Title: Drosophila melanogaster CG4408, isoform A (CG4408)

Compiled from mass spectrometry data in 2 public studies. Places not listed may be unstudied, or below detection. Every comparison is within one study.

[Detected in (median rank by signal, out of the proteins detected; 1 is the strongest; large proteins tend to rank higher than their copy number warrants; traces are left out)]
  whole body; #1100 of 3100 (1 study)

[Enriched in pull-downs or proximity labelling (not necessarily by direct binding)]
  Golgi Mgat2-TurboID vs lacZ control without TurboID — biotinylated proteins pulled down from larval hemolymph of Drosophila melanogaster expressing a biotin ligase in the fat body — 3.9x (n=3)
  Golgi Mgat2-TurboID vs cytosolic V5-TurboID — biotinylated proteins pulled down from larval hemolymph of Drosophila melanogaster expressing a biotin ligase in the fat body — 4.5x (n=3)
  ER BirA*G3-ER vs lacZ control without TurboID — biotinylated proteins pulled down from larval hemolymph of Drosophila melanogaster expressing a biotin ligase in the fat body — 4.2x (n=3)